## PF3D7_1229100 Multidrug resistance-associated protein 2 in Plasmodium falciparum [Q8I5C7]

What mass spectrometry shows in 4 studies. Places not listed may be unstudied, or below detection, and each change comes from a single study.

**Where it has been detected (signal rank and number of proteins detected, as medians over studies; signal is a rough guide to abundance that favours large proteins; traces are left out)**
gametocytes	#1500 of 4300 (1 study)
asexual blood stage (Plasmodium falciparum with Homo sapiens)	#1800 of 5900 (1 study)
cultured cells	#1900 of 3800 (2 studies, 990 to 2900)

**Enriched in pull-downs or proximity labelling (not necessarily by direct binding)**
probe pull-downs from saponin-freed Plasmodium falciparum 3D7 blood-stage parasites; probe 1590 pull-down vs DMSO control: quantified only in probe 1590 (n=3)
probe pull-downs from saponin-freed Plasmodium falciparum 3D7 blood-stage parasites; probe 1591 pull-down vs DMSO control: quantified only in probe 1591 (n=3)